## Proteome of untreated human HKB-11 kidney/B-cell hybrid cells (1 to 218 of 3055)

HKB-11 is a human cell line made by fusing HEK293 embryonic kidney cells with a B-cell lymphoma line, and it is used as a model of non-Hodgkin B-cell lymphoma. The cells were grown in DMEM/F12 medium with fetal bovine serum and lysed whole for label-free proteomics. These are the untreated controls from a study of two gut-microbe-derived compounds, the bacteriocin nisin and the ellagitannin metabolite urolithin B.

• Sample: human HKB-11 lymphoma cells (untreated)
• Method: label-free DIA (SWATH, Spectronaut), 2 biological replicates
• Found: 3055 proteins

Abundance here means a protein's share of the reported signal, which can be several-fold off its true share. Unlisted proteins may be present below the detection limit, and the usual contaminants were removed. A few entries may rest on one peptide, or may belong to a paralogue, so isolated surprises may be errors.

| symbol | protein id | protein name | amount (ppm) |
| --- | --- | --- | --- |
| H2BC12/H2BC12L/H2BC5/… | O60814 | Histone H2B type 1-K | 64000 |
| H2AX | P16104 | Histone H2AX | 37000 |
| H4C1 | P62805 | Histone H4 | 34000 |
| H3C1 | P68431 | Histone H3.1 | 30000 |
| HSPA1A/HSPA1B | P0DMV8 | Heat shock 70 kDa protein 1A | 18000 |
| RPS27A | P62979 | Ubiquitin-ribosomal protein eS31 fusion protein | 12000 |
| GAPDH | P04406 | Glyceraldehyde-3-phosphate dehydrogenase | 10000 |
| HSP90AB1 | P08238 | Heat shock protein HSP 90-beta | 9700 |
| LDHB | P07195 | L-lactate dehydrogenase B chain | 9300 |
| ACTB | P60709 | Actin, cytoplasmic 1 | 8300 |
| EEF2 | P13639 | Elongation factor 2 | 6200 |
| TUBA1B | P68363 | Tubulin alpha-1B chain | 5600 |
| YWHAB | P31946 | 14-3-3 protein beta/alpha | 5500 |
| TUBB4B | P68371 | Tubulin beta-4B chain | 5100 |
| LDHA | P00338 | L-lactate dehydrogenase A chain | 5000 |
| SERBP1 | Q8NC51 | SERPINE1 mRNA-binding protein 1 | 4400 |
| H1-2 | P16403 | Histone H1.2 | 4400 |
| HSP90AA1 | P07900 | Heat shock protein HSP 90-alpha | 4300 |
| RAN | P62826 | GTP-binding nuclear protein Ran | 4300 |
| TUBB | P07437 | Tubulin beta chain | 4100 |
| ETFA | P13804 | Electron transfer flavoprotein subunit alpha, mitochondrial | 4100 |
| HNRNPA2B1 | P22626 | Heterogeneous nuclear ribonucleoproteins A2/B1 | 4100 |
| CKB | P12277 | Creatine kinase B-type | 4000 |
| SLC25A5 | P05141 | ADP/ATP translocase 2 | 3900 |
| HSPE1 | P61604 | 10 kDa heat shock protein, mitochondrial | 3800 |
| H2BC20P/H2BC19P | Q6DN03 | Putative histone H2B type 2-C | 3700 |
| ATP5F1A | P25705 | ATP synthase F(1) complex subunit alpha, mitochondrial | 3600 |
| PPIA | P62937 | Peptidyl-prolyl cis-trans isomerase A | 3500 |
| EEF1A1 | P68104 | Elongation factor 1-alpha 1 | 3400 |
| MIF | P14174 | Macrophage migration inhibitory factor | 3300 |
| CALM1/CALM2/CALM3 | P0DP23 | Calmodulin-1 | 3200 |
| RPS16 | P62249 | Small ribosomal subunit protein uS9 | 3200 |
| HNRNPC | P07910 | Heterogeneous nuclear ribonucleoproteins C1/C2 | 3200 |
| RACK1 | P63244 | Small ribosomal subunit protein RACK1 | 3100 |
| PKM | P14618 | Pyruvate kinase PKM | 3000 |
| NPM1 | P06748 | Nucleophosmin | 3000 |
| EFTUD2 | Q15029 | 116 kDa U5 small nuclear ribonucleoprotein component | 2900 |
| RPL6 | Q02878 | Large ribosomal subunit protein eL6 | 2900 |
| TUBB2A | Q13885 | Tubulin beta-2A chain | 2900 |
| RPS13 | P62277 | Small ribosomal subunit protein uS15 | 2900 |
| NCL | P19338 | Nucleolin | 2900 |
| EIF4A1 | P60842 | Eukaryotic initiation factor 4A-I | 2900 |
| PRDX1 | Q06830 | Peroxiredoxin-1 | 2900 |
| NONO | Q15233 | Non-POU domain-containing octamer-binding protein | 2800 |
| PGK1 | P00558 | Phosphoglycerate kinase 1 | 2500 |
| RPS25 | P62851 | Small ribosomal subunit protein eS25 | 2500 |
| HSPA2 | P54652 | Heat shock-related 70 kDa protein 2 | 2500 |
| NME2 | P22392 | Nucleoside diphosphate kinase B | 2400 |
| HSPA8 | P11142 | Heat shock cognate 71 kDa protein | 2400 |
| RPS9 | P46781 | Small ribosomal subunit protein uS4 | 2400 |
| PARK7 | Q99497 | Parkinson disease protein 7 | 2400 |
| EEF1G | P26641 | Elongation factor 1-gamma | 2300 |
| HNRNPK | P61978 | Heterogeneous nuclear ribonucleoprotein K | 2300 |
| H3-7 | Q5TEC6 | Histone H3-7 | 2200 |
| RPSA | P08865 | Small ribosomal subunit protein uS2 | 2200 |
| ALDOA | P04075 | Fructose-bisphosphate aldolase A | 2200 |
| RPL7 | P18124 | Large ribosomal subunit protein uL30 | 2100 |
| ATP5F1B | P06576 | ATP synthase F(1) complex subunit beta, mitochondrial | 2100 |
| HSP90B1 | P14625 | Endoplasmin | 2100 |
| CFL1 | P23528 | Cofilin-1 | 2100 |
| ENO1 | P06733 | Alpha-enolase | 2100 |
| UBA1 | P22314 | Ubiquitin-like modifier-activating enzyme 1 | 2000 |
| CCT4 | P50991 | T-complex protein 1 subunit delta | 2000 |
| HLA-A | P04439 | HLA class I histocompatibility antigen, A alpha chain | 2000 |
| TPI1 | P60174 | Triosephosphate isomerase | 2000 |
| RPL27A | P46776 | Large ribosomal subunit protein uL15 | 2000 |
| RPS3 | P23396 | Small ribosomal subunit protein uS3 | 2000 |
| RPL7A | P62424 | Large ribosomal subunit protein eL8 | 1900 |
| RPS4X | P62701 | Small ribosomal subunit protein eS4, X isoform | 1900 |
| RPS18 | P62269 | Small ribosomal subunit protein uS13 | 1900 |
| RPLP0 | P05388 | Large ribosomal subunit protein uL10 | 1900 |
| RPS2 | P15880 | Small ribosomal subunit protein uS5 | 1900 |
| RPL12 | P30050 | Large ribosomal subunit protein uL11 | 1900 |
| PARP1 | P09874 | Poly [ADP-ribose] polymerase 1 | 1900 |
| RPL26 | P61254 | Large ribosomal subunit protein uL24 | 1900 |
| EIF5A | P63241 | Eukaryotic translation initiation factor 5A-1 | 1900 |
| RPS19 | P39019 | Small ribosomal subunit protein eS19 | 1800 |
| HNRNPR | O43390 | Heterogeneous nuclear ribonucleoprotein R | 1800 |
| RAB1B | Q9H0U4 | Ras-related protein Rab-1B | 1800 |
| RPL10A | P62906 | Large ribosomal subunit protein uL1 | 1800 |
| PRDX6 | P30041 | Peroxiredoxin-6 | 1800 |
| EEF1B2 | P24534 | Elongation factor 1-beta | 1800 |
| RPS15A | P62244 | Small ribosomal subunit protein uS8 | 1800 |
| RPL8 | P62917 | Large ribosomal subunit protein uL2 | 1700 |
| RPLP2 | P05387 | Large ribosomal subunit protein P2 | 1700 |
| SET | Q01105 | Protein SET | 1700 |
| RPL30 | P62888 | Large ribosomal subunit protein eL30 | 1700 |
| YWHAZ | P63104 | 14-3-3 protein zeta/delta | 1700 |
| ILF3 | Q12906 | Interleukin enhancer-binding factor 3 | 1700 |
| RPS11 | P62280 | Small ribosomal subunit protein uS17 | 1700 |
| PRDX3 | P30048 | Thioredoxin-dependent peroxide reductase, mitochondrial | 1700 |
| HSPD1 | P10809 | 60 kDa heat shock protein, mitochondrial | 1700 |
| SFPQ | P23246 | Splicing factor, proline- and glutamine-rich | 1700 |
| H1-5 | P16401 | Histone H1.5 | 1700 |
| RPL38 | P63173 | Large ribosomal subunit protein eL38 | 1700 |
| PLS3 | P13797 | Plastin-3 | 1600 |
| TKT | P29401 | Transketolase | 1600 |
| FAU | P62861 | Ubiquitin-like FUBI-ribosomal protein eS30 fusion protein | 1600 |
| XRCC5 | P13010 | X-ray repair cross-complementing protein 5 | 1600 |
| PEBP1 | P30086 | Phosphatidylethanolamine-binding protein 1 | 1600 |
| RPL13 | P26373 | Large ribosomal subunit protein eL13 | 1600 |
| RPL23A | P62750 | Large ribosomal subunit protein uL23 | 1600 |
| PPA1 | Q15181 | Inorganic pyrophosphatase | 1600 |
| CCT8 | P50990 | T-complex protein 1 subunit theta | 1600 |
| AHCY | P23526 | Adenosylhomocysteinase | 1600 |
| NASP | P49321 | Nuclear autoantigenic sperm protein | 1500 |
| HNRNPDL | O14979 | Heterogeneous nuclear ribonucleoprotein D-like | 1500 |
| RPL35 | P42766 | Large ribosomal subunit protein uL29 | 1500 |
| STIP1 | P31948 | Stress-induced-phosphoprotein 1 | 1500 |
| PFN1 | P07737 | Profilin-1 | 1500 |
| PABPC1 | P11940 | Polyadenylate-binding protein 1 | 1500 |
| SSB | P05455 | Lupus La protein | 1500 |
| GPI | P06744 | Glucose-6-phosphate isomerase | 1400 |
| RPL4 | P36578 | Large ribosomal subunit protein uL4 | 1400 |
| VIM | P08670 | Vimentin | 1400 |
| TALDO1 | P37837 | Transaldolase | 1400 |
| RPL34 | P49207 | Large ribosomal subunit protein eL34 | 1400 |
| CCT6A | P40227 | T-complex protein 1 subunit zeta | 1400 |
| TCP1 | P17987 | T-complex protein 1 subunit alpha | 1400 |
| H2AC4/H2AC11/H2AC7/… | P04908 | Histone H2A type 1-B/E | 1400 |
| RPS3A | P61247 | Small ribosomal subunit protein eS1 | 1400 |
| GLO1 | Q04760 | Lactoylglutathione lyase | 1400 |
| RDX | P35241 | Radixin | 1300 |
| H2BC26 | Q8N257 | Histone H2B type 3-B | 1300 |
| HNRNPD | Q14103 | Heterogeneous nuclear ribonucleoprotein D0 | 1300 |
| RPL31 | P62899 | Large ribosomal subunit protein eL31 | 1300 |
| HSPA5 | P11021 | Endoplasmic reticulum chaperone BiP | 1300 |
| PHGDH | O43175 | D-3-phosphoglycerate dehydrogenase | 1300 |
| PA2G4 | Q9UQ80 | Proliferation-associated protein 2G4 | 1300 |
| RPL23 | P62829 | Large ribosomal subunit protein uL14 | 1300 |
| MDH1 | P40925 | Malate dehydrogenase, cytoplasmic | 1300 |
| HNRNPM | P52272 | Heterogeneous nuclear ribonucleoprotein M | 1300 |
| CS | O75390 | Citrate synthase, mitochondrial | 1300 |
| STMN1 | P16949 | Stathmin | 1300 |
| CCT7 | Q99832 | T-complex protein 1 subunit eta | 1300 |
| SNRPB/SNRPN | P14678 | Small nuclear ribonucleoprotein-associated proteins B and B' | 1300 |
| CCT5 | P48643 | T-complex protein 1 subunit epsilon | 1200 |
| RPL11 | P62913 | Large ribosomal subunit protein uL5 | 1200 |
| PCBP2 | Q15366 | Poly(rC)-binding protein 2 | 1200 |
| RANBP1 | P43487 | Ran-specific GTPase-activating protein | 1200 |
| CSE1L | P55060 | Exportin-2 | 1200 |
| RPL22 | P35268 | Large ribosomal subunit protein eL22 | 1200 |
| SRSF2 | Q01130 | Serine/arginine-rich splicing factor 2 | 1200 |
| OAT | P04181 | Ornithine aminotransferase, mitochondrial | 1200 |
| YBX3 | P16989 | Y-box-binding protein 3 | 1200 |
| TXN | P10599 | Thioredoxin | 1200 |
| RPL35A | P18077 | Large ribosomal subunit protein eL33 | 1200 |
| YWHAE | P62258 | 14-3-3 protein epsilon | 1200 |
| H2AZ1/H2AZ2 | P0C0S5 | Histone H2A.Z | 1200 |
| CALR | P27797 | Calreticulin | 1200 |
| DHX9 | Q08211 | ATP-dependent RNA helicase A | 1200 |
| HNRNPL | P14866 | Heterogeneous nuclear ribonucleoprotein L | 1100 |
| PTBP1 | P26599 | Polypyrimidine tract-binding protein 1 | 1100 |
| RPS5 | P46782 | Small ribosomal subunit protein uS7 | 1100 |
| PRMT1 | Q99873 | Protein arginine N-methyltransferase 1 | 1100 |
| PHB1 | P35232 | Prohibitin 1 | 1100 |
| KHSRP | Q92945 | Far upstream element-binding protein 2 | 1100 |
| RPS7 | P62081 | Small ribosomal subunit protein eS7 | 1100 |
| RPS20 | P60866 | Small ribosomal subunit protein uS10 | 1100 |
| PTMA | P06454 | Prothymosin alpha | 1100 |
| RPL9 | P32969 | Large ribosomal subunit protein uL6 | 1100 |
| RPL27 | P61353 | Large ribosomal subunit protein eL27 | 1100 |
| TRIM28 | Q13263 | Transcription intermediary factor 1-beta | 1100 |
| FABP5 | Q01469 | Fatty acid-binding protein 5 | 1100 |
| FUS | P35637 | RNA-binding protein FUS | 1100 |
| RPL17 | P18621 | Large ribosomal subunit protein uL22 | 1100 |
| DDX39A | O00148 | ATP-dependent RNA helicase DDX39A | 1100 |
| MYL6 | P60660 | Myosin light polypeptide 6 | 1100 |
| RBBP7 | Q16576 | Histone-binding protein RBBP7 | 1000 |
| VCP | P55072 | Transitional endoplasmic reticulum ATPase | 1000 |
| MTHFD1 | P11586 | C-1-tetrahydrofolate synthase, cytoplasmic | 1000 |
| PAICS | P22234 | Bifunctional phosphoribosylaminoimidazole carboxylase/phosphoribosylaminoimidazole succinocarboxamide synthetase | 1000 |
| LMNB1 | P20700 | Lamin-B1 | 1000 |
| MDH2 | P40926 | Malate dehydrogenase, mitochondrial | 1000 |
| CCT3 | P49368 | T-complex protein 1 subunit gamma | 1000 |
| UCHL1 | P09936 | Ubiquitin carboxyl-terminal hydrolase isozyme L1 | 1000 |
| RPS12 | P25398 | Small ribosomal subunit protein eS12 | 1000 |
| PAPPA | Q13219 | Pappalysin-1 | 1000 |
| RAB7A | P51149 | Ras-related protein Rab-7a | 990 |
| SRSF1 | Q07955 | Serine/arginine-rich splicing factor 1 | 990 |
| RAB11B | Q15907 | Ras-related protein Rab-11B | 980 |
| PGAM1 | P18669 | Phosphoglycerate mutase 1 | 980 |
| HNRNPU | Q00839 | Heterogeneous nuclear ribonucleoprotein U | 980 |
| PCBP1 | Q15365 | Poly(rC)-binding protein 1 | 970 |
| RPS21 | P63220 | Small ribosomal subunit protein eS21 | 970 |
| RPS26 | P62854 | Small ribosomal subunit protein eS26 | 970 |
| ACLY | P53396 | ATP-citrate synthase | 970 |
| KPNB1 | Q14974 | Importin subunit beta-1 | 960 |
| MAPRE1 | Q15691 | Microtubule-associated protein RP/EB family member 1 | 930 |
| GSTO1 | P78417 | Glutathione S-transferase omega-1 | 930 |
| GDI2 | P50395 | Rab GDP dissociation inhibitor beta | 930 |
| RPL15 | P61313 | Large ribosomal subunit protein eL15 | 930 |
| IMPDH2 | P12268 | Inosine-5'-monophosphate dehydrogenase 2 | 930 |
| FLNA | P21333 | Filamin-A | 930 |
| ANXA5 | P08758 | Annexin A5 | 920 |
| ATG3 | Q9NT62 | Ubiquitin-like-conjugating enzyme ATG3 | 920 |
| PSMA1 | P25786 | Proteasome subunit alpha type-1 | 920 |
| HMGB1 | P09429 | High mobility group protein B1 | 910 |
| FASN | P49327 | Fatty acid synthase | 900 |
| HINT1 | P49773 | Adenosine 5'-monophosphoramidase HINT1 | 890 |
| PRDX2 | P32119 | Peroxiredoxin-2 | 880 |
| RPL19 | P84098 | Large ribosomal subunit protein eL19 | 870 |
| RPL10 | P27635 | Large ribosomal subunit protein uL16 | 870 |
| PCNA | P12004 | Proliferating cell nuclear antigen | 870 |
| CCT2 | P78371 | T-complex protein 1 subunit beta | 860 |
| RPS14 | P62263 | Small ribosomal subunit protein uS11 | 860 |
| RPS8 | P62241 | Small ribosomal subunit protein eS8 | 850 |
| RPL13A | P40429 | Large ribosomal subunit protein uL13 | 850 |
| GLRX3 | O76003 | Glutaredoxin-3 | 850 |
| XRCC6 | P12956 | X-ray repair cross-complementing protein 6 | 850 |
| RPL3 | P39023 | Large ribosomal subunit protein uL3 | 840 |
| ST13 | P50502 | Hsc70-interacting protein | 840 |
| FKBP4 | Q02790 | Peptidyl-prolyl cis-trans isomerase FKBP4 | 840 |
| IPO5 | O00410 | Importin-5 | 830 |
| ANP32A | P39687 | Acidic leucine-rich nuclear phosphoprotein 32 family member A | 830 |
| PDIA3 | P30101 | Protein disulfide-isomerase A3 | 820 |
| CFAP100 | Q494V2 | Cilia- and flagella-associated protein 100 | 820 |
| RPS28 | P62857 | Small ribosomal subunit protein eS28 | 820 |

Core histones lead the list, followed by heat shock proteins, glycolytic enzymes such as GAPDH, LDHA, LDHB, PKM and PGK1, cytoskeletal proteins and ribosomal proteins, as expected for a rapidly dividing cell line. Smooth muscle actin (ACTA2) shares most of its peptides with cytoplasmic actin, so its level may partly reflect ACTB. The high creatine kinase B level fits a line with a kidney-derived parent.